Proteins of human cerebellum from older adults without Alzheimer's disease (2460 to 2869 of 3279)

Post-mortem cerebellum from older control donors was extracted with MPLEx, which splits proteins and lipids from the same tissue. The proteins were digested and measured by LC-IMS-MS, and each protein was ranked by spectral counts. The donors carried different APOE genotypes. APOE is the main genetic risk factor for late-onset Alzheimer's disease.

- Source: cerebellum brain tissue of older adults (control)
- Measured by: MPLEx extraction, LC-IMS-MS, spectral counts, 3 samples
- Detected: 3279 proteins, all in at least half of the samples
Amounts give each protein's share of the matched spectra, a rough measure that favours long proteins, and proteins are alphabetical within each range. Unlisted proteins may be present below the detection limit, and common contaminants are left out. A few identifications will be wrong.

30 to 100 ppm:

| symbol | protein |
| --- | --- |
| AAAS | Aladin |
| AARS2 | Alanine--tRNA ligase, mitochondrial |
| ABHD17B | Alpha/beta hydrolase domain-containing protein 17B |
| ABHD6 | Monoacylglycerol lipase ABHD6 |
| ABRACL | Costars family protein ABRACL |
| ACACA | Acetyl-CoA carboxylase 1 |
| ACSF2 | Medium-chain acyl-CoA ligase ACSF2, mitochondrial |
| ACTA1 | Actin, alpha skeletal muscle |
| ACYP1 | Acylphosphatase-1 |
| ADA | Adenosine deaminase |
| ADAP1 | Arf-GAP with dual PH domain-containing protein 1 |
| ADCY2 | Adenylate cyclase type 2 |
| ADGRL1 | Adhesion G protein-coupled receptor L1 |
| ADRM1 | Proteasomal ubiquitin receptor ADRM1 |
| ADSL | Adenylosuccinate lyase |
| AGFG2 | Arf-GAP domain and FG repeat-containing protein 2 |
| AHCYL2 | Adenosylhomocysteinase 3 |
| AKAP8 | A-kinase anchor protein 8 |
| AKR1C2 | Aldo-keto reductase family 1 member C2 |
| ALDH18A1 | Delta-1-pyrroline-5-carboxylate synthase |
| ALDH1B1 | Aldehyde dehydrogenase X, mitochondrial |
| ANKRD28 | Serine/threonine-protein phosphatase 6 regulatory ankyrin repeat subunit A |
| APOOL | MICOS complex subunit MIC27 |
| ARFGEF1 | Brefeldin A-inhibited guanine nucleotide-exchange protein 1 |
| ARHGAP21 | Rho GTPase-activating protein 21 |
| ARHGAP23 | Rho GTPase-activating protein 23 |
| ARL8B | ADP-ribosylation factor-like protein 8B |
| ARMCX3 | Armadillo repeat-containing X-linked protein 3 |
| ARPC5 | Actin-related protein 2/3 complex subunit 5 |
| ASH2L | Set1/Ash2 histone methyltransferase complex subunit ASH2 |
| ASPHD2 | Aspartate beta-hydroxylase domain-containing protein 2 |
| ATG3 | Ubiquitin-like-conjugating enzyme ATG3 |
| ATL2 | Atlastin-2 |
| BBOX1 | Gamma-butyrobetaine dioxygenase |
| BCAS2 | Pre-mRNA-splicing factor SPF27 |
| BOLA2 | BolA-like protein 2 |
| BOP1 | Ribosome biogenesis protein BOP1 |
| BRI3BP | BRI3-binding protein |
| BRSK1 | Serine/threonine-protein kinase BRSK1 |
| C11orf54 | Ester hydrolase C11orf54 |
| C12orf57 | Protein C10 |
| CA10 | Carbonic anhydrase-related protein 10 |
| CALU | Calumenin |
| CAMK1 | Calcium/calmodulin-dependent protein kinase type 1 |
| CAMSAP3 | Calmodulin-regulated spectrin-associated protein 3 |
| CARM1 | Histone-arginine methyltransferase CARM1 |
| CAST | Calpastatin |
| CC2D1A | Coiled-coil and C2 domain-containing protein 1A |
| CCDC127 | Coiled-coil domain-containing protein 127 |
| CCDC136 | Coiled-coil domain-containing protein 136 |
| CCDC88B | Coiled-coil domain-containing protein 88B |
| CCNY | Cyclin-Y |
| CD14 | Monocyte differentiation antigen CD14 |
| CD99 | CD99 antigen |
| CDC73 | Parafibromin |
| CDK14 | Cyclin-dependent kinase 14 |
| CEP170B | Centrosomal protein of 170 kDa protein B |
| CHCHD2/CHCHD2P9 | Coiled-coil-helix-coiled-coil-helix domain-containing protein 2 |
| CHMP4B | Charged multivesicular body protein 4b |
| CHMP6 | Charged multivesicular body protein 6 |
| CHMP7 | Charged multivesicular body protein 7 |
| CHORDC1 | Cysteine and histidine-rich domain-containing protein 1 |
| CISD2 | CDGSH iron-sulfur domain-containing protein 2 |
| CLPB | Mitochondrial disaggregase |
| CLSTN1 | Calsyntenin-1 |
| CLUH | Clustered mitochondria protein homolog |
| CMBL | Carboxymethylenebutenolidase homolog |
| CNPY2 | Protein canopy homolog 2 |
| COMMD3 | COMM domain-containing protein 3 |
| CPNE2 | Copine-2 |
| CPT1C | Palmitoyl thioesterase CPT1C |
| CRELD1 | Protein disulfide isomerase CRELD1 |
| CRYZL1 | Quinone oxidoreductase-like protein 1 |
| CSNK1D | Casein kinase I isoform delta |
| CSNK2A2 | Casein kinase II subunit alpha' |
| CTH | Cystathionine gamma-lyase |
| CUL4A | Cullin-4A |
| CYB5A | Cytochrome b5 |
| CYB5B | Cytochrome b5 type B |
| CYTH2 | Cytohesin-2 |
| DCP1A | mRNA-decapping enzyme 1A |
| DCTN5 | Dynactin subunit 5 |
| DCUN1D1 | DCN1-like protein 1 |
| DDX23 | Probable ATP-dependent RNA helicase DDX23 |
| DFNA5_HUMAN | Non-syndromic hearing impairment protein 5 |
| DGKD/DGKH | Diacylglycerol kinase delta |
| DHX30 | ATP-dependent RNA helicase DHX30 |
| DIAPH1 | Protein diaphanous homolog 1 |
| DKK3 | Dickkopf-related protein 3 |
| DLG3 | Disks large homolog 3 |
| DMXL1 | DmX-like protein 1 |
| DNAJA4 | DnaJ homolog subfamily A member 4 |
| DNAJC12 | DnaJ homolog subfamily C member 12 |
| DOCK3 | Dedicator of cytokinesis protein 3 |
| DOCK7 | Dedicator of cytokinesis protein 7 |
| DPM1 | Dolichol-phosphate mannosyltransferase subunit 1 |
| DRG2 | Developmentally-regulated GTP-binding protein 2 |
| EDC3 | Enhancer of mRNA-decapping protein 3 |
| EDF1 | Endothelial differentiation-related factor 1 |
| EEF1E1 | Eukaryotic translation elongation factor 1 epsilon-1 |
| EFHD2 | EF-hand domain-containing protein D2 |
| EFR3A | Protein EFR3 homolog A |
| EIF1AX | Eukaryotic translation initiation factor 1A, X-chromosomal |
| EIF2B1 | Translation initiation factor eIF2B subunit alpha |
| EIF4E | Eukaryotic translation initiation factor 4E |
| ELMO2 | Engulfment and cell motility protein 2 |
| EML2 | Echinoderm microtubule-associated protein-like 2 |
| EPPK1 | Epiplakin |
| ERMN | Ermin |
| ESYT2 | Extended synaptotagmin-2 |
| EVL | Ena/VASP-like protein |
| F3 | Tissue factor |
| FAAH | Fatty-acid amide hydrolase 1 |
| FAIM2 | Protein lifeguard 2 |
| FAM114A2 | Protein FAM114A2 |
| FBL | rRNA 2'-O-methyltransferase fibrillarin |
| FBXO44 | F-box only protein 44 |
| FGF1 | Fibroblast growth factor 1 |
| FIP1L1 | Pre-mRNA 3'-end-processing factor FIP1 |
| FKBP1A | Peptidyl-prolyl cis-trans isomerase FKBP1A |
| FLII | Protein flightless-1 homolog |
| FRRS1L | DOMON domain-containing protein FRRS1L |
| FSD1L | FSD1-like protein |
| FXR1 | RNA-binding protein FXR1 |
| GABRD | Gamma-aminobutyric acid receptor subunit delta |
| GBF1 | Golgi-specific brefeldin A-resistance guanine nucleotide exchange factor 1 |
| GCHFR | GTP cyclohydrolase 1 feedback regulatory protein |
| GGA1 | ADP-ribosylation factor-binding protein GGA1 |
| GGACT | Gamma-glutamylaminecyclotransferase |
| GGT5 | Glutathione hydrolase 5 proenzyme |
| GIGYF2 | GRB10-interacting GYF protein 2 |
| GMEB2 | Glucocorticoid modulatory element-binding protein 2 |
| GMPR | GMP reductase 1 |
| GNG12 | Guanine nucleotide-binding protein G(I)/G(S)/G(O) subunit gamma-12 |
| GOLGA3 | Golgin subfamily A member 3 |
| GON7 | EKC/KEOPS complex subunit GON7 |
| GPM6B | Neuronal membrane glycoprotein M6-b |
| GRIA4 | Glutamate receptor 4 |
| GRID1 | Glutamate receptor ionotropic, delta-1 |
| GRIK2 | Glutamate receptor ionotropic, kainate 2 |
| GRM3 | Metabotropic glutamate receptor 3 |
| GRSF1 | G-rich sequence factor 1 |
| GSKIP | GSK3B-interacting protein |
| GSPT2 | Eukaryotic peptide chain release factor GTP-binding subunit ERF3B |
| GTPBP1 | GTP-binding protein 1 |
| HACD2 | Very-long-chain (3R)-3-hydroxyacyl-CoA dehydratase 2 |
| HBS1L | HBS1-like protein |
| HDAC6 | Protein deacetylase HDAC6 |
| HEBP2 | Heme-binding protein 2 |
| HECW2 | E3 ubiquitin-protein ligase HECW2 |
| HERC1 | Probable E3 ubiquitin-protein ligase HERC1 |
| HINT3 | Adenosine 5'-monophosphoramidase HINT3 |
| HMGN1 | Non-histone chromosomal protein HMG-14 |
| HSD17B11 | Estradiol 17-beta-dehydrogenase 11 |
| HSDL1 | Inactive hydroxysteroid dehydrogenase-like protein 1 |
| HSPA6 | Heat shock 70 kDa protein 6 |
| HTRA1 | Serine protease HTRA1 |
| IDE | Insulin-degrading enzyme |
| IFIT5 | Interferon-induced protein with tetratricopeptide repeats 5 |
| IGSF1 | Immunoglobulin superfamily member 1 |
| ILK | Scaffold protein ILK |
| IRGQ | Immunity-related GTPase family Q protein |
| ITFG1 | T-cell immunomodulatory protein |
| ITGB5 | Integrin beta-5 |
| ITPA | Inosine triphosphate pyrophosphatase |
| ITPK1 | Inositol-tetrakisphosphate 1-kinase |
| ITSN2 | Intersectin-2 |
| IWS1 | Protein IWS1 homolog |
| JAK1 | Tyrosine-protein kinase JAK1 |
| KCMF1 | E3 ubiquitin-protein ligase KCMF1 |
| KCND3 | A-type voltage-gated potassium channel KCND3 |
| KCNIP4 | Kv channel-interacting protein 4 |
| KIF3B | Kinesin-like protein KIF3B |
| KIT | Mast/stem cell growth factor receptor Kit |
| KLC4 | Kinesin light chain 4 |
| KPNA3 | Importin subunit alpha-4 |
| LIN7C | Protein lin-7 homolog C |
| LMAN2 | Vesicular integral-membrane protein VIP36 |
| LMTK3 | Serine/threonine-protein kinase LMTK3 |
| LNPEP | Leucyl-cystinyl aminopeptidase |
| LNPK | Endoplasmic reticulum junction formation protein lunapark |
| LRRC4B | Leucine-rich repeat-containing protein 4B |
| LRRC57 | Leucine-rich repeat-containing protein 57 |
| LSM14B | Protein LSM14 homolog B |
| LSM3 | U6 snRNA-associated Sm-like protein LSm3 |
| MAGI2 | Membrane-associated guanylate kinase, WW and PDZ domain-containing protein 2 |
| MAIP1 | m-AAA protease-interacting protein 1, mitochondrial |
| MAP1LC3B/MAP1LC3B2 | Microtubule-associated protein 1 light chain 3 beta |
| MARK2 | Serine/threonine-protein kinase MARK2 |
| MCF2L | Guanine nucleotide exchange factor DBS |
| MDP1 | Magnesium-dependent phosphatase 1 |
| MIMIT_HUMAN | Mimitin, mitochondrial |
| MINDY1 | Ubiquitin carboxyl-terminal hydrolase MINDY-1 |
| MIX23 | Protein MIX23 |
| MMAB | Corrinoid adenosyltransferase MMAB |
| MOB4 | MOB-like protein phocein |
| MPC2 | Mitochondrial pyruvate carrier 2 |
| MPP7 | MAGUK p55 subfamily member 7 |
| MPV17 | Mitochondrial inner membrane protein Mpv17 |
| MRPL1 | Large ribosomal subunit protein uL1m |
| MRPL44 | Large ribosomal subunit protein mL44 |
| MRPL47 | Large ribosomal subunit protein uL29m |
| MRPL50 | Large ribosomal subunit protein mL50 |
| MRPS17 | Small ribosomal subunit protein uS17m |
| MRPS22 | Small ribosomal subunit protein mS22 |
| MTA1 | Metastasis-associated protein MTA1 |
| MTA2 | Metastasis-associated protein MTA2 |
| MTDH | Protein LYRIC |
| MTURN | Maturin |
| MYBBP1A | Myb-binding protein 1A |
| MYDGF | Myeloid-derived growth factor |
| NASP | Nuclear autoantigenic sperm protein |
| NCOA5 | Nuclear receptor coactivator 5 |
| NDUFA1 | NADH dehydrogenase [ubiquinone] 1 alpha subcomplex subunit 1 |
| NDUFAF4 | NADH dehydrogenase [ubiquinone] 1 alpha subcomplex assembly factor 4 |
| NHLRC2 | NHL repeat-containing protein 2 |
| NIPSNAP3B | Protein NipSnap homolog 3B |
| NLGN1 | Neuroligin-1 |
| NQO1 | NAD(P)H dehydrogenase [quinone] 1 |
| NRN1 | Neuritin |
| NT5E | 5'-nucleotidase |
| NTPCR | Cancer-related nucleoside-triphosphatase |
| NUDT2 | Bis(5'-nucleosyl)-tetraphosphatase [asymmetrical] |
| NUP133 | Nuclear pore complex protein Nup133 |
| NUP43 | Nucleoporin Nup43 |
| NUP54 | Nucleoporin p54 |
| OCRL | Inositol polyphosphate 5-phosphatase OCRL |
| OLFM1 | Noelin |
| OPTN | Optineurin |
| OSCP1 | Protein OSCP1 |
| OTUD7B | OTU domain-containing protein 7B |
| P2RX7 | P2X purinoceptor 7 |
| PACS2 | Phosphofurin acidic cluster sorting protein 2 |
| PAIP1 | Polyadenylate-binding protein-interacting protein 1 |
| PAM16 | Mitochondrial import inner membrane translocase subunit TIM16 |
| PAPSS1 | Bifunctional 3'-phosphoadenosine 5'-phosphosulfate synthase 1 |
| PATJ | InaD-like protein |
| PBXIP1 | Pre-B-cell leukemia transcription factor-interacting protein 1 |
| PCDH1 | Protocadherin-1 |
| PCIF1 | mRNA (2'-O-methyladenosine-N(6)-)-methyltransferase |
| PCP4 | Calmodulin regulator protein PCP4 |
| PDE6D | Retinal rod rhodopsin-sensitive cGMP 3',5'-cyclic phosphodiesterase subunit delta |
| PDLIM5 | PDZ and LIM domain protein 5 |
| PDPK1/PDPK2P | 3-phosphoinositide-dependent protein kinase 1 |
| PDZK1 | Na(+)/H(+) exchange regulatory cofactor NHE-RF3 |
| PEX14 | Peroxisomal membrane protein PEX14 |
| PGAM5 | Serine/threonine-protein phosphatase PGAM5, mitochondrial |
| PGRMC2 | Membrane-associated progesterone receptor component 2 |
| PIGS | GPI-anchor transamidase component PIGS |
| PIK3R4 | Phosphoinositide 3-kinase regulatory subunit 4 |
| PITPNB | Phosphatidylinositol transfer protein beta isoform |
| PKP4 | Plakophilin-4 |
| PLAA | Phospholipase A-2-activating protein |
| PLCL1 | Inactive phospholipase C-like protein 1 |
| PLSCR3 | Phospholipid scramblase 3 |
| PLXNA1 | Plexin-A1 |
| PLXNA4 | Plexin-A4 |
| PNN | Pinin |
| POLDIP3 | Polymerase delta-interacting protein 3 |
| POTEI | POTE ankyrin domain family member I |
| PPID | Peptidyl-prolyl cis-trans isomerase D |
| PPIL1 | Peptidyl-prolyl cis-trans isomerase-like 1 |
| PPIP5K1 | Inositol hexakisphosphate and diphosphoinositol-pentakisphosphate kinase 1 |
| PPP1R14A | Protein phosphatase 1 regulatory subunit 14A |
| PREB_HUMAN | Prolactin regulatory element-binding protein |
| PRKAR1B | cAMP-dependent protein kinase type I-beta regulatory subunit |
| PRP4B_HUMAN | Serine/threonine-protein kinase PRP4 homolog |
| PRPF38B | Pre-mRNA-splicing factor 38B |
| PRPF40A | Pre-mRNA-processing factor 40 homolog A |
| PRPH | Peripherin |
| PRUNE_HUMAN | Protein prune homolog |
| PSMB5 | Proteasome subunit beta type-5 |
| PSMB7 | Proteasome subunit beta type-7 |
| PSMD4 | 26S proteasome non-ATPase regulatory subunit 4 |
| PSMD9 | 26S proteasome non-ATPase regulatory subunit 9 |
| PTCD3 | Small ribosomal subunit protein mS39 |
| PTPN4 | Tyrosine-protein phosphatase non-receptor type 4 |
| PXN | Paxillin |
| PYCARD | Apoptosis-associated speck-like protein containing a CARD |
| PYURF | Protein preY, mitochondrial |
| QPRT | Nicotinate-nucleotide pyrophosphorylase [carboxylating] |
| RAB11A | Ras-related protein Rab-11A |
| RAB33B | Ras-related protein Rab-33B |
| RAB37 | Ras-related protein Rab-37 |
| RAB4A | Ras-related protein Rab-4A |
| RAB8A | Ras-related protein Rab-8A |
| RAB9A/RAB9B | Ras-related protein Rab-9A |
| RABEP1 | Rab GTPase-binding effector protein 1 |
| RAD21 | Double-strand-break repair protein rad21 homolog |
| RAD23A | UV excision repair protein RAD23 homolog A |
| RALB | Ras-related protein Ral-B |
| RALYL | RNA-binding Raly-like protein |
| RBBP9 | Serine hydrolase RBBP9 |
| RBM3 | RNA-binding protein 3 |
| RCC2 | Protein RCC2 |
| RECQL | ATP-dependent DNA helicase Q1 |
| REEP2 | Receptor expression-enhancing protein 2 |
| REEP5 | Receptor expression-enhancing protein 5 |
| REPS1 | RalBP1-associated Eps domain-containing protein 1 |
| RGS6 | Regulator of G-protein signaling 6 |
| RHEB | GTP-binding protein Rheb |
| RHOG | Rho-related GTP-binding protein RhoG |
| RHOT2 | Mitochondrial Rho GTPase 2 |
| RIC8A | Chaperone Ric-8A |
| RILPL1 | RILP-like protein 1 |
| RNF7 | RING-box protein 2 |
| RNPS1 | RNA-binding protein with serine-rich domain 1 |
| RP2 | Protein XRP2 |
| RPL18A | Large ribosomal subunit protein eL20 |
| RPL35A | Large ribosomal subunit protein eL33 |
| RPL38 | Large ribosomal subunit protein eL38 |
| RPS21 | Small ribosomal subunit protein eS21 |
| RPS26P11/RPS26 | Putative ribosomal protein eS26-like |
| RPS6KA5 | Ribosomal protein S6 kinase alpha-5 |
| RPTOR | Regulatory-associated protein of mTOR |
| RSF1 | Remodeling and spacing factor 1 |
| RTN4IP1 | NAD(P)H oxidoreductase RTN4IP1, mitochondrial |
| S1PR1 | Sphingosine 1-phosphate receptor 1 |
| SBDS | Ribosome maturation protein SBDS |
| SCAMP5 | Secretory carrier-associated membrane protein 5 |
| SCOC | Short coiled-coil protein |
| SCRIB | Protein scribble homolog |
| SDPR_HUMAN | Serum deprivation-response protein |
| SEC61A1/SEC61A2 | Protein transport protein Sec61 subunit alpha isoform 1 |
| SEL1L | Protein sel-1 homolog 1 |
| SERPINA3 | Alpha-1-antichymotrypsin |
| SERPINB11 | Serpin B11 |
| SERPINB9 | Serpin B9 |
| SESTD1 | SEC14 domain and spectrin repeat-containing protein 1 |
| SF3B6 | Splicing factor 3B subunit 6 |
| SFN | 14-3-3 protein sigma |
| SH3BGRL2 | SH3 domain-binding glutamic acid-rich-like protein 2 |
| SHANK3 | SH3 and multiple ankyrin repeat domains protein 3 |
| SHTN1 | Shootin-1 |
| SLC20A2 | Sodium-dependent phosphate transporter 2 |
| SLC25A27 | Mitochondrial uncoupling protein 4 |
| SLC27A1 | Long-chain fatty acid transport protein 1 |
| SLC38A1 | Sodium-coupled neutral amino acid symporter 1 |
| SLC4A8 | Electroneutral sodium bicarbonate exchanger 1 |
| SMARCA5 | SWI/SNF-related matrix-associated actin-dependent regulator of chromatin subfamily A member 5 |
| SMG1 | Serine/threonine-protein kinase SMG1 |
| SNAPIN | SNARE-associated protein Snapin |
| SNRPA | U1 small nuclear ribonucleoprotein A |
| SNRPF | Small nuclear ribonucleoprotein F |
| SNRPGP15/SNRPG | Putative small nuclear ribonucleoprotein G-like protein 15 |
| SNW1 | SNW domain-containing protein 1 |
| SNX1 | Sorting nexin-1 |
| SNX9 | Sorting nexin-9 |
| SON | Protein SON |
| SPARCL1 | SPARC-like protein 1 |
| SPAST | Spastin |
| SQSTM1 | Sequestosome-1 |
| SREK1 | Splicing regulatory glutamine/lysine-rich protein 1 |
| SRPK2 | SRSF protein kinase 2 |
| SRSF9 | Serine/arginine-rich splicing factor 9 |
| STX5 | Syntaxin-5 |
| SULT1A1/SULT1A2 | Sulfotransferase 1A1 |
| SUPV3L1 | ATP-dependent RNA helicase SUPV3L1, mitochondrial |
| SURF4 | Surfeit locus protein 4 |
| SYNGR3 | Synaptogyrin-3 |
| SYNJ2BP | Synaptojanin-2-binding protein |
| TCEAL2/TCEAL4 | Transcription elongation factor A protein-like 2 |
| TCF25 | Ribosome quality control complex subunit TCF25 |
| TCP11L1 | T-complex protein 11-like protein 1 |
| TDRKH | Tudor and KH domain-containing protein |
| TERF2 | Telomeric repeat-binding factor 2 |
| THUMPD1 | THUMP domain-containing protein 1 |
| TIGAR | Fructose-2,6-bisphosphatase TIGAR |
| TM9SF4 | Transmembrane 9 superfamily member 4 |
| TMA7 | Translation machinery-associated protein 7 |
| TMEM222 | Transmembrane protein 222 |
| TMEM256 | Transmembrane protein 256 |
| TMEM263 | Transmembrane protein 263 |
| TMOD3 | Tropomodulin-3 |
| TMX2 | Thioredoxin-related transmembrane protein 2 |
| TMX3 | Protein disulfide-isomerase TMX3 |
| TOP1 | DNA topoisomerase 1 |
| TPRKB | EKC/KEOPS complex subunit TPRKB |
| TRAF3 | TNF receptor-associated factor 3 |
| TRAPPC10 | Trafficking protein particle complex subunit 10 |
| TRIM25 | E3 ubiquitin/ISG15 ligase TRIM25 |
| TRIM32 | E3 ubiquitin-protein ligase TRIM32 |
| TRIM9 | E3 ubiquitin-protein ligase TRIM9 |
| TRMT112 | Multifunctional methyltransferase subunit TRM112-like protein |
| TRNT1 | CCA tRNA nucleotidyltransferase 1, mitochondrial |
| TSC22D4 | TSC22 domain family protein 4 |
| TSPAN7 | Tetraspanin-7 |
| TTC9C | Tetratricopeptide repeat protein 9C |
| TUBA1C | Tubulin alpha-1C chain |
| TWF1 | Twinfilin-1 |
| TXNDC5 | Thioredoxin domain-containing protein 5 |
| UBAP2L | Ubiquitin-associated protein 2-like |
| UFD1 | Ubiquitin recognition factor in ER-associated degradation protein 1 |
| UQCR10 | Cytochrome b-c1 complex subunit 9 |
| USP12 | Ubiquitin carboxyl-terminal hydrolase 12 |
| USP24 | Ubiquitin carboxyl-terminal hydrolase 24 |
| USP4 | Ubiquitin carboxyl-terminal hydrolase 4 |
| VCPIP1 | Deubiquitinating protein VCPIP1 |
| VIRMA | Protein virilizer homolog |
| VPS26A | Vacuolar protein sorting-associated protein 26A |
| VTI1A | Vesicle transport through interaction with t-SNAREs homolog 1A |
| WASHC2A | WASH complex subunit 2A |
| WBP11 | WW domain-binding protein 11 |
| WDR81 | WD repeat-containing protein 81 |
| WFS1 | Wolframin |
| ZBTB18 | Zinc finger and BTB domain-containing protein 18 |
| ZC3H7B | Zinc finger CCCH domain-containing protein 7B |
| ZFYVE21 | Zinc finger FYVE domain-containing protein 21 |
| ZSCAN18 | Zinc finger and SCAN domain-containing protein 18 |
| ZYG11B | Protein zyg-11 homolog B |